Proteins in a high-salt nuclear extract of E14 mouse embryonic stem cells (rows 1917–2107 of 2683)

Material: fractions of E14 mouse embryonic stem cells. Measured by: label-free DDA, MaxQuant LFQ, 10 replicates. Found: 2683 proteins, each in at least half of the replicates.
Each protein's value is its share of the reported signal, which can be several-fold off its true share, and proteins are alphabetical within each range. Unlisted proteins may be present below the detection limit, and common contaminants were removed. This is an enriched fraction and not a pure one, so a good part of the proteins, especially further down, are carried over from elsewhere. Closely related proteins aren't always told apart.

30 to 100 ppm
Aco1 (Cytoplasmic aconitate hydratase) [P28271]: annotated in: cytoplasm and cytosol; Afap1 (Actin filament-associated protein 1) [Q80YS6]: annotated in: cytoplasm and cytoskeleton; Bcl7b (B-cell CLL/lymphoma 7 protein family member B) [Q921K9]; Bop1 (Ribosome biogenesis protein BOP1) [P97452]: annotated in: nucleus and nucleolus; Brms1 (Breast cancer metastasis-suppressor 1 homolog) [Q99N20]: annotated in: nucleus and cytoplasm; Cdc6 (Cell division control protein 6 homolog) [O89033]: annotated in: nucleus and cytoplasm; Cul2 (Cullin-2) [Q9D4H8]: annotated in: nucleus; Ddx10 (Probable ATP-dependent RNA helicase DDX10) [Q80Y44]: annotated in: cytoplasm and nucleus; Ddx50 (ATP-dependent RNA helicase DDX50) [Q99MJ9]: annotated in: nucleus and nucleolus; Ddx56 (Probable ATP-dependent RNA helicase DDX56) [Q9D0R4]: annotated in: nucleus and nucleolus; Dera (Deoxyribose-phosphate aldolase) [Q91YP3]: annotated in: cytoplasm and cytoplasmic granule; Dhtkd1 (2-oxoadipate dehydrogenase complex component E1) [A2ATU0]: annotated in: mitochondrion.
Dock11 (Dedicator of cytokinesis protein 11) [A2AF47]; Dtymk (Thymidylate kinase) [P97930]; Eci1 (Enoyl-CoA delta isomerase 1, mitochondrial) [P42125]: annotated in: mitochondrion; Fabp3 (Fatty acid-binding protein, heart) [P11404]: annotated in: cytoplasm; Fbxw11/Btrc (F-box/WD repeat-containing protein 11) [Q5SRY7]: annotated in: cytoplasm and nucleus; Gigyf2 (GRB10-interacting GYF protein 2) [Q6Y7W8]; Kdm2a (Lysine-specific demethylase 2A) [P59997]: annotated in: nucleus and nucleoplasm; Kif18b (Kinesin-like protein KIF18B) [Q6PFD6]: annotated in: nucleus and cytoplasm; Kif5b (Kinesin-1 heavy chain) [Q61768]: annotated in: cytoplasm and cytoskeleton; Kin (DNA/RNA-binding protein KIN17) [Q8K339]: annotated in: nucleus and cytoplasm; Lbr (Delta(14)-sterol reductase LBR) [Q3U9G9]: annotated in: nucleus and cytoplasm; Mecr (Enoyl-[acyl-carrier-protein] reductase, mitochondrial) [Q9DCS3]: annotated in: mitochondrion.
Mesd (LRP chaperone MESD) [Q9ERE7]: annotated in: endoplasmic reticulum; Mrpl40 (Large ribosomal subunit protein mL40) [Q9Z2Q5]: annotated in: mitochondrion; Mrps28 (Small ribosomal subunit protein bS1m) [Q9CY16]: annotated in: mitochondrion; Mrps7 (Small ribosomal subunit protein uS7m) [Q80X85]: annotated in: mitochondrion; Ndc80 (Kinetochore protein NDC80 homolog) [Q9D0F1]: annotated in: nucleus and chromosome; Nsmce3 (Non-structural maintenance of chromosomes element 3 homolog) [Q9CPR8]: annotated in: cytoplasm and nucleus; Nup35 (Nucleoporin NUP35) [Q8R4R6]: annotated in: nucleus and nuclear pore complex; Pc (Pyruvate carboxylase, mitochondrial) [Q05920]: annotated in: mitochondrion; Plod3 (Multifunctional procollagen lysine hydroxylase and glycosyltransferase LH3) [Q9R0E1]: annotated in: rough endoplasmic reticulum and endoplasmic reticulum; Pold1 (DNA polymerase delta catalytic subunit) [P52431]: annotated in: nucleus; Pole3 (DNA polymerase epsilon subunit 3) [Q9JKP7]: annotated in: nucleus; Polr2j (DNA-directed RNA polymerase II subunit RPB11) [O08740]: annotated in: nucleus.
Qdpr (Dihydropteridine reductase) [Q8BVI4]; Rala (Ras-related protein Ral-A) [P63321]: annotated in: cell membrane and cleavage furrow; Shroom2 (Protein Shroom2) [A2ALU4]: annotated in: apical cell membrane and cell junction; Slc16a3 (Monocarboxylate transporter 4) [P57787]: annotated in: cell membrane and basolateral cell membrane; Slc7a5 (Large neutral amino acids transporter small subunit 1) [Q9Z127]: annotated in: apical cell membrane and cell membrane; Smc6 (Structural maintenance of chromosomes protein 6) [Q924W5]: annotated in: nucleus and chromosome; Snx2 (Sorting nexin-2) [Q9CWK8]: annotated in: early endosome membrane and cell projection; Srsf4 (Serine/arginine-rich splicing factor 4) [Q8VE97]: annotated in: nucleus; Taf10 (Transcription initiation factor TFIID subunit 10) [Q8K0H5]: annotated in: nucleus; Tlk2 (Serine/threonine-protein kinase tousled-like 2) [O55047]: annotated in: nucleus and nucleoplasm; Tmed2 (Transmembrane emp24 domain-containing protein 2) [Q9R0Q3]: annotated in: cytoplasmic vesicle membrane and cytoplasmic vesicle; Trip10 (Cdc42-interacting protein 4) [Q8CJ53]: annotated in: cytoplasm and cytoskeleton.
Tsn (Translin) [Q62348]: annotated in: cytoplasm and nucleus; Tuba4a (Tubulin alpha-4A chain) [P68368]: annotated in: cytoplasm and cytoskeleton; Ubfd1 (Ubiquitin domain-containing protein UBFD1) [Q78JW9]; Uchl1 (Ubiquitin carboxyl-terminal hydrolase isozyme L1) [Q9R0P9]: annotated in: cytoplasm and endoplasmic reticulum; Usp3 (Ubiquitin carboxyl-terminal hydrolase 3) [Q91W36]: annotated in: nucleus and cytoplasm; Vps26b (Vacuolar protein sorting-associated protein 26B) [Q8C0E2]: annotated in: cytoplasm and membrane; Wdr45b (WD repeat domain phosphoinositide-interacting protein 3) [Q9CR39]: annotated in: preautophagosomal structure and lysosome; Znf622 (Cytoplasmic 60S subunit biogenesis factor ZNF622) [Q91VY9]: annotated in: cytoplasm and nucleus.

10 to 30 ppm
Adrm1 (Proteasomal ubiquitin receptor ADRM1) [Q9JKV1]: annotated in: cytoplasm and nucleus; Aldh4a1 (Delta-1-pyrroline-5-carboxylate dehydrogenase, mitochondrial) [Q8CHT0]: annotated in: mitochondrion; Bax (Apoptosis regulator BAX) [Q07813]: annotated in: mitochondrion and cytoplasm; Btf3l4 (Transcription factor BTF3 homolog 4) [Q9CQH7]; Ccdc124 (Coiled-coil domain-containing protein 124) [Q9D8X2]: annotated in: cytoplasm and cytoskeleton; Cd9 (CD9 antigen) [P40240]: annotated in: cell membrane and membrane; Cdc42bpb (Serine/threonine-protein kinase MRCK beta) [Q7TT50]: annotated in: cytoplasm and cell membrane; Cdk7 (Cyclin-dependent kinase 7) [Q03147]: annotated in: nucleus and cytoplasm; Cetn2 (Centrin-2) [Q9R1K9]: annotated in: cytoplasm and cytoskeleton; Chmp1a (Charged multivesicular body protein 1a) [Q921W0]: annotated in: cytoplasm and endosome membrane; Ciapin1 (Anamorsin) [Q8WTY4]: annotated in: cytoplasm and nucleus; Cirbp (Cold-inducible RNA-binding protein) [P60824]: annotated in: nucleus and nucleoplasm; Cks2 (Cyclin-dependent kinases regulatory subunit 2) [P56390]; Clk1 (Dual specificity protein kinase CLK1) [P22518]: annotated in: nucleus; Cltb (Clathrin light chain B) [Q6IRU5]: annotated in: cytoplasmic vesicle membrane and membrane; Cnot3 (CCR4-NOT transcription complex subunit 3) [Q8K0V4]: annotated in: nucleus and cytoplasm; Cox6c (Cytochrome c oxidase subunit 6C) [Q9CPQ1]: annotated in: mitochondrion; Crkl (Crk-like protein) [P47941]; Crtap (Cartilage-associated protein) [Q9CYD3]: annotated in: secreted and extracellular space; Cul5 (Cullin-5) [Q9D5V5]: annotated in: nucleus; Dad1 (Dolichyl-diphosphooligosaccharide--protein glycosyltransferase subunit DAD1) [P61804]: annotated in: endoplasmic reticulum; Dnm1l (Dynamin-1-like protein) [Q8K1M6]: annotated in: cytoplasm and cytosol; Dnm3 (Dynamin-3) [Q8BZ98]: annotated in: cytoplasm and cytoskeleton; Dnttip1 (Deoxynucleotidyltransferase terminal-interacting protein 1) [Q99LB0]: annotated in: nucleus; Drap1 (Dr1-associated corepressor) [Q9D6N5]: annotated in: nucleus; Eif4a2 (Eukaryotic initiation factor 4A-II) [P10630]; Emsy (BRCA2-interacting transcriptional repressor EMSY) [Q8BMB0]: annotated in: nucleus; Enpp3 (Ectonucleotide pyrophosphatase/phosphodiesterase family member 3) [Q6DYE8]: annotated in: cell membrane and apical cell membrane; Epha2 (Ephrin type-A receptor 2) [Q03145]: annotated in: cell membrane and cell projection.
Eras (GTPase ERas) [Q7TN89]: annotated in: cell membrane; Esco2 (N-acetyltransferase ESCO2) [Q8CIB9]: annotated in: nucleus and chromosome; Exoc2 (Exocyst complex component 2) [Q9D4H1]: annotated in: midbody and midbody ring; Fbxo38 (F-box only protein 38) [Q8BMI0]: annotated in: cytoplasm and cytosol; Gcat (2-amino-3-ketobutyrate coenzyme A ligase, mitochondrial) [O88986]: annotated in: mitochondrion and nucleus; Gcsh (Glycine cleavage system H protein, mitochondrial) [Q91WK5]: annotated in: mitochondrion; Gnl3l (Guanine nucleotide-binding protein-like 3-like protein) [Q6PGG6]: annotated in: nucleus and nucleolus; Grhl2 (Grainyhead-like protein 2 homolog) [Q8K5C0]: annotated in: nucleus and membrane; Gstm1 (Glutathione S-transferase Mu 1) [P10649]: annotated in: cytoplasm; Helb (DNA helicase B) [Q6NVF4]: annotated in: nucleus and cytoplasm; Hexa (Beta-hexosaminidase subunit alpha) [P29416]: annotated in: lysosome; Hk1 (Hexokinase-1) [P17710]: annotated in: mitochondrion and cytoplasm; Ide (Insulin-degrading enzyme) [Q9JHR7]: annotated in: cytoplasm and cytosol; Ifitm3 (Interferon-induced transmembrane protein 3) [Q9CQW9]: annotated in: cell membrane and late endosome membrane; Ino80c (INO80 complex subunit C) [Q8BHA0]: annotated in: nucleus; Irf2bp2 (Interferon regulatory factor 2-binding protein 2) [E9Q1P8]: annotated in: cytoplasm and nucleus; Kansl1 (KAT8 regulatory NSL complex subunit 1) [Q80TG1]: annotated in: nucleus and chromosome; Kansl2 (KAT8 regulatory NSL complex subunit 2) [Q8BQR4]: annotated in: nucleus and mitochondrion; Kat5 (Histone acetyltransferase KAT5) [Q8CHK4]: annotated in: nucleus and chromosome; Kdm4a (Lysine-specific demethylase 4A) [Q8BW72]: annotated in: nucleus; Limd2 (LIM domain-containing protein 2) [Q8BGB5]: annotated in: cytoplasm and nucleus; Lrch4 (Leucine-rich repeat and calponin homology domain-containing protein 4) [Q921G6]: annotated in: cell membrane; Lsm14a (Protein LSM14 homolog A) [Q8K2F8]: annotated in: cytoplasm and p-body; Mat2b (Methionine adenosyltransferase 2 subunit beta) [Q99LB6]; Med4 (Mediator of RNA polymerase II transcription subunit 4) [Q9CQA5]: annotated in: nucleus; Mnat1 (CDK-activating kinase assembly factor MAT1) [P51949]: annotated in: nucleus; Mphosph10 (U3 small nucleolar ribonucleoprotein protein MPP10) [Q810V0]: annotated in: nucleus and nucleolus; Mrgbp (MRG/MORF4L-binding protein) [Q9DAT2]: annotated in: nucleus; Mrpl1 (Large ribosomal subunit protein uL1m) [Q99N96]: annotated in: mitochondrion.
Mrpl10 (Large ribosomal subunit protein uL10m) [Q3TBW2]: annotated in: mitochondrion; Mrpl19 (Large ribosomal subunit protein bL19m) [Q9D338]: annotated in: mitochondrion; Mrpl21 (Large ribosomal subunit protein bL21m) [Q9D1N9]: annotated in: mitochondrion; Mrpl4 (Large ribosomal subunit protein uL4m) [Q9DCU6]: annotated in: mitochondrion; Mrpl49 (Large ribosomal subunit protein mL49) [Q9CQ40]: annotated in: mitochondrion; Mrps10 (Small ribosomal subunit protein uS10m) [Q80ZK0]: annotated in: mitochondrion; Mrps26 (Small ribosomal subunit protein mS26) [Q80ZS3]: annotated in: mitochondrion; Msi2 (RNA-binding protein Musashi homolog 2) [Q920Q6]: annotated in: cytoplasm; Mtap (S-methyl-5'-thioadenosine phosphorylase) [Q9CQ65]: annotated in: cytoplasm and nucleus; Mtco2 (Cytochrome c oxidase subunit 2) [P00405]: annotated in: mitochondrion; Mycbp (c-Myc-binding protein) [Q9EQS3]: annotated in: cytoplasm and nucleus; Ncapg2 (Condensin-2 complex subunit G2) [Q6DFV1]: annotated in: nucleus; Ndufv1 (NADH dehydrogenase [ubiquinone] flavoprotein 1, mitochondrial) [Q91YT0]: annotated in: mitochondrion; Nemf (Ribosome quality control complex subunit NEMF) [Q8CCP0]: annotated in: cytoplasm and cytosol; Nfu1 (NFU1 iron-sulfur cluster scaffold homolog, mitochondrial) [Q9QZ23]: annotated in: mitochondrion and cytoplasm; Nol10 (Nucleolar protein 10) [Q5RJG1]: annotated in: nucleus and nucleolus; Nol11 (Nucleolar protein 11) [Q8BJW5]: annotated in: nucleus and nucleolus; Nol6 (Nucleolar protein 6) [Q8R5K4]: annotated in: nucleus and nucleolus; Nomo1 (BOS complex subunit NOMO1) [Q6GQT9]: annotated in: endoplasmic reticulum; P3h1 (Prolyl 3-hydroxylase 1) [Q3V1T4]: annotated in: endoplasmic reticulum and secreted; Parg (Poly(ADP-ribose) glycohydrolase) [O88622]: annotated in: nucleus; Pcbp3 (Poly(rC)-binding protein 3) [P57722]: annotated in: cytoplasm; Pdlim5 (PDZ and LIM domain protein 5) [Q8CI51]: annotated in: postsynaptic density and presynapse; Pip4k2b (Phosphatidylinositol 5-phosphate 4-kinase type-2 beta) [Q80XI4]: annotated in: endoplasmic reticulum and cell membrane; Pold2 (DNA polymerase delta subunit 2) [O35654]: annotated in: nucleus; Polr2d (DNA-directed RNA polymerase II subunit RPB4) [Q9D7M8]: annotated in: nucleus; Ppa2 (Inorganic pyrophosphatase 2, mitochondrial) [Q91VM9]: annotated in: mitochondrion; Ppil3 (Peptidyl-prolyl cis-trans isomerase-like 3) [Q9D6L8]; Ppp1r7 (Protein phosphatase 1 regulatory subunit 7) [Q3UM45]: annotated in: nucleus.
Ppp2r5c (Serine/threonine-protein phosphatase 2A 56 kDa regulatory subunit gamma isoform) [Q60996]: annotated in: nucleus and chromosome; Ppp4r3a (Serine/threonine-protein phosphatase 4 regulatory subunit 3A) [Q6P2K6]: annotated in: cytoplasm and cytoskeleton; Psap (Prosaposin) [Q61207]: annotated in: secreted and lysosome; Psmd4 (26S proteasome non-ATPase regulatory subunit 4) [O35226]; Psmd8 (26S proteasome non-ATPase regulatory subunit 8) [Q9CX56]; Pttg1 (Securin) [Q9CQJ7]: annotated in: cytoplasm and nucleus; Pura (Transcriptional activator protein Pur-alpha) [P42669]: annotated in: nucleus; Pycr3 (Pyrroline-5-carboxylate reductase 3) [Q9DCC4]: annotated in: cytoplasm; Rbm7 (RNA-binding protein 7) [Q9CQT2]: annotated in: nucleus and nucleoplasm; Rngtt (mRNA-capping enzyme) [O55236]: annotated in: nucleus; Rock2 (Rho-associated protein kinase 2) [P70336]: annotated in: cytoplasm and cell membrane; Rpl29 (Large ribosomal subunit protein eL29) [P47915]: annotated in: cytoplasm; Rpp38 (Ribonuclease P protein subunit p38) [Q80UU2]: annotated in: nucleus and nucleolus; Rras2 (Ras-related protein R-Ras2) [P62071]: annotated in: cell membrane and Golgi; Samhd1 (Deoxynucleoside triphosphate triphosphohydrolase SAMHD1) [Q60710]: annotated in: nucleus and chromosome; Scfd1 (Sec1 family domain-containing protein 1) [Q8BRF7]: annotated in: cytoplasm and endoplasmic reticulum; Scpep1 (Retinoid-inducible serine carboxypeptidase) [Q920A5]: annotated in: secreted; Sec31a (Protein transport protein Sec31A) [Q3UPL0]: annotated in: cytoplasm and cytoplasmic vesicle; Septin6 (Septin-6) [Q9R1T4]: annotated in: cytoplasm and cytoskeleton; Septin8 (Septin-8) [Q8CHH9]: annotated in: cytoplasm and cytoskeleton; Sgta (Small glutamine-rich tetratricopeptide repeat-containing protein alpha) [Q8BJU0]: annotated in: cytoplasm and nucleus; Sh3bgrl3 (SH3 domain-binding glutamic acid-rich-like protein 3) [Q91VW3]: annotated in: cytoplasm and cytosol; Skt (Sickle tail protein) [A2AQ25]: annotated in: cytoplasm and cytoskeleton; Slc16a1 (Monocarboxylate transporter 1) [P53986]: annotated in: cell membrane and basolateral cell membrane; Smtn (Smoothelin) [Q921U8]: annotated in: cytoplasm and cytoskeleton; Srprb (Signal recognition particle receptor subunit beta) [P47758]: annotated in: endoplasmic reticulum; Tada3 (Transcriptional adapter 3) [Q8R0L9]: annotated in: nucleus; Tagln (Transgelin) [P37804]: annotated in: cytoplasm; Tbp/Tbpl2 (TATA-box-binding protein) [P29037]: annotated in: nucleus.
Tgif1 (Homeobox protein TGIF1) [P70284]: annotated in: nucleus; Thyn1 (Thymocyte nuclear protein 1) [Q91YJ3]: annotated in: nucleus; Tnpo2 (Transportin-2) [Q99LG2]: annotated in: cytoplasm and nucleus; Trmt2a (tRNA (uracil-5-)-methyltransferase homolog A) [Q8BNV1]: annotated in: cytoplasm and cytosol; Tubb6 (Tubulin beta-6 chain) [Q922F4]: annotated in: cytoplasm and cytoskeleton; Twf1 (Twinfilin-1) [Q91YR1]: annotated in: cytoplasm and cytoskeleton; Ubqln1 (Ubiquilin-1) [Q8R317]: annotated in: nucleus and cytoplasm; Ubxn7 (UBX domain-containing protein 7) [Q6P5G6]: annotated in: nucleus; Ufl1 (E3 UFM1-protein ligase 1) [Q8CCJ3]: annotated in: endoplasmic reticulum and cytoplasm; Uqcrfs1 (Cytochrome b-c1 complex subunit Rieske, mitochondrial) [Q9CR68]: annotated in: mitochondrion; Vbp1 (Prefoldin subunit 3) [P61759]: annotated in: cytoplasm and nucleus; Vps25 (Vacuolar protein-sorting-associated protein 25) [Q9CQ80]: annotated in: cytoplasm and endosome membrane; Wwp2 (NEDD4-like E3 ubiquitin-protein ligase WWP2) [Q9DBH0]: annotated in: nucleus; Xpnpep1 (Xaa-Pro aminopeptidase 1) [Q6P1B1]: annotated in: cytoplasm and cytosol; Xpnpep3 (Xaa-Pro aminopeptidase 3) [B7ZMP1]: annotated in: mitochondrion and cytoplasm; Ythdf3 (YTH domain-containing family protein 3) [Q8BYK6]: annotated in: cytoplasm and cytosol; Zc3h4 (Zinc finger CCCH domain-containing protein 4) [Q6ZPZ3]: annotated in: chromosome; Zic3/Zic1 (Zinc finger protein ZIC 3) [Q62521]: annotated in: nucleus and cytoplasm; Znf326 (DBIRD complex subunit ZNF326) [O88291]: annotated in: nucleus.